**Alpha-1-acid glycoprotein (ORM1) in Oryctolagus cuniculus**

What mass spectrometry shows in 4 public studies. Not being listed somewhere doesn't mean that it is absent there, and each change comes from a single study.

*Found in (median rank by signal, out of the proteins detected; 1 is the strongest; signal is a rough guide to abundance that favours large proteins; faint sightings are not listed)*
- seminal plasma: rank 33 of 460 (1 study)
- heart left ventricle: rank 2300 of 4300 (1 study)

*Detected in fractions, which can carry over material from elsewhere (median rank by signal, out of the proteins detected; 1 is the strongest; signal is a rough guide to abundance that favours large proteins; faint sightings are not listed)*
- blood serum, depleted of abundant proteins: rank 54 of 310 (1 study)
- blood serum, depleted of abundant proteins (Oryctolagus cuniculus with Schistosoma japonicum): rank 79 of 280 (1 study)

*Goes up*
- 6 weeks after Schistosoma japonicum infection vs before infection — serum of New Zealand rabbits depleted of albumin and IgG — 13× (n=3, technical repeats)
- RHDV infection (32 h) vs uninfected — liver of New Zealand white rabbits — 4.4× (n=3)